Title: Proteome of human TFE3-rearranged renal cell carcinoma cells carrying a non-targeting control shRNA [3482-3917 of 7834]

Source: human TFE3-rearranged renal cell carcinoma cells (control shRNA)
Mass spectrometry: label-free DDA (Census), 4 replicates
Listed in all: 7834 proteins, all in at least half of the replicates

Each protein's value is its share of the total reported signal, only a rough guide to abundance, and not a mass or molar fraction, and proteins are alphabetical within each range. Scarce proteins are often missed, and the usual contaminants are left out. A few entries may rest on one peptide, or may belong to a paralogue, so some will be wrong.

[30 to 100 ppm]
AAAS; ABCC5; ABL2; ACAD11; ACADS; ACAT2; ACOT13; ACSF3.
ADPGK; ADSS2; AFG2A; AGAP1; AGFG1; AIMP2; AKT1; ALDH16A1.
ALKBH5; AMPD2; ANAPC7; ANKFY1; APEH; ARGLU1; ARHGAP12; ARHGEF12.
ARHGEF7; ARID4A; ARIH1; ARNT; ATAD1; ATP11B; ATP7A; ATP8B1.
AURKB; BCAT1; BCL10; BCL2L12; BCL7A; BCORL1; BDP1; BECN1.
BID; BLVRA; BPNT1; BPNT2; BRCA1; BRD7; BRI3BP; BRIX1.
BRPF3; CAMSAP2; CARMIL1; CARS2; CCDC22; CCDC88C; CD2BP2; CD58.
CD74; CDK4; CENPE; CERT1; CFAP36; CHD1L; CHD6; CHST14.
CIC; CLGN; CMTM3; CNOT10; CNPY4; COG2; COPS5; COPS7B.
COPS8; COQ8B; CORO1B; CPNE3; CPOX; CPSF3; CRK; CSNK1E.
CSNK2A2; CTAGE6; CTPS2; CTSF; CWF19L2; CYRIA; DCAF1; DCAF13.
DDX20; DDX47; DDX52; DENR; DFFA; DHTKD1; DHX57; DNAAF10.
DNAH6; DNMT3A; DOCK2; DOP1B; DPP7; DROSHA; DTNB; DTX3L.
EDIL3; EIF2AK4; EIF3M; ELMOD2; ELOA; EMC3; EMC8; EML3.
ENG; EPDR1; EPHB3; EPS15; ERBB2; ERI1; EXD2; EXOC2.
EXOSC6; EXT2; EYS; FAHD2A; FAM111A; FAM210A; FAM98A; FAM98B.
FANCI; FBN2; FBXL7; FCHO2; FDX1; FNIP1; FOXK2; FRG1.
GALNT14; GAS6; GATB; GBA2; GDAP1; GGT3P; GIT2; GLO1.
GLYR1; GNPTAB; GOLT1B; GPAA1; GPAT4; GPRC5C; GRAMD1A; GRIA1.
GRIA2; GRIA3; GTPBP3; HEATR5A; HERC4; HERC5; HIRA; HIVEP2.
HMCES; HMGCL; HTATIP2; IFT88; IGBP1; IKBKG; IMPDH1; INTS7.
IPO9; ISY1; ISYNA1; ITCH; ITGA2; ITGA4; ITGB8; JPT2.
JSRP1; KATNB1; KDM5D; KDM6A; KHDC4; KIF1C; KIF20A; KIF3A.
KLC4; KNOP1; KYAT3; LAD1; LARP1B; LGALS3; LIN54; LLPH.
LRCH1; LRP8; LRRC8D; LRRC8E; LRRK2; LSM14B; LSM6; LUM.
LYPLA1; MAN1A2; MAP1A; MAP9; MAPK3; MAPRE2; MBD1; ME1.
METTL3; MFF; MICALL1; MID1; MLF2; MLLT1; MMGT1; MON2.
MORC2; MOSPD2; MPHOSPH10; MPZL1; MRPL44; MRPL49; MRPL50; MRPL9.
MRPS21; MRPS28; MRPS30; MRPS35; MSL3; MTMR1; MTX2; MYADM.
MYDGF; NAA16; NAA25; NACC1; NADSYN1; NAMPT; NANS; NAV3.
NCAPH2; NCS1; NDEL1; NDUFAF1; NDUFAF4; NDUFB1; NDUFB6; NELFB.
NENF; NFU1; NHSL3; NOL7; NPR2; NSUN5; NUP62; OCC1.
OGFR; ORC4; OSBPL1A; PAAT; PACS1; PAM; PANK4; PARP9.
PDPK1; PEA15; PELO; PEX19; PHAX; PHF5A; PHRF1; PIGS.
PIK3C3; PIK3R2; PIKFYVE; PIN4; PIP4P1; PIP5K1C; PITPNA; PLEKHA7.
PLXNB1; PMVK; PNKP; PNO1; POLA1; POLD3; POLR2H; POMGNT1.
POU2F1; POU2F3; PPHLN1; PPIL1; PPIL4; PPOX; PPP1R21; PPP2R1B.
PPP6C; PRCC; PREP; PRKCB; PSMB3; PSMG1; PSTPIP2; PTGR1.
PTGS2; PTPN2; PUS1; PWP1; PWP2; QDPR; RAB23; RAB29.
RAP2A; RAP2B; RAPGEF6; RAVER1; RBMX2; RBPMS; RCC1L; RDH13.
REEP4; RENBP; RGS3; RHBDF2; RHEB; RIC8A; RIOX2; RNF10.
RNF2; RNF214; RNGTT; RO60; RPL37; RPL7L1; RPP25; RRAGD.
RSU1; RTN1; SARAF; SBNO1; SCAF8; SCO1; SDC4; SELENOF.
SELENOH; SEMA4C; SERPINB8; SETD3; SH3GL1; SHB; SKIC8; SLC1A4.
SLC26A6; SLC35A1; SLC39A14; SLFN11; SMG6; SNX17; SPAG5; SPG21.
SPINT1; SQLE; SQSTM1; SRGAP2C; SRPK2; SRR; SSH3; SSR3.
STK39; STXBP1; SUOX; SUPT7L; SYPL1; TAF6; TARBP1; TBC1D10B.
TBK1; TBL1X; TDRD3; TERF2; TERF2IP; TFB2M; TFEB; TGFB2.
THYN1; TIMP2; TLE1; TLE4; TLK1; TM9SF1; TMA7; TMED1.
TMEM11; TMEM63B; TMOD2; TNFRSF10B; TOM1; TONSL; TOPORS; TRAPPC3.
TRIM33; TRIP10; TRMT2B; TRNT1; TRPS1; TSG101; TTC17; TTI1.
TUSC3; TUT4; TXNRD2; TYK2; TYW1; UBE2I; UBE2J1; UBE2V1.
UBQLN1; UIMC1; USP1; USP19; USP34; VEZT; VPS37A; WASH2P.
WBP4; WDR46; WRN; XPNPEP3; YKT6; ZEB1; ZFYVE9; ZMYM1.
ZMYM3; ZNF598; ZNF687; ZNRD2.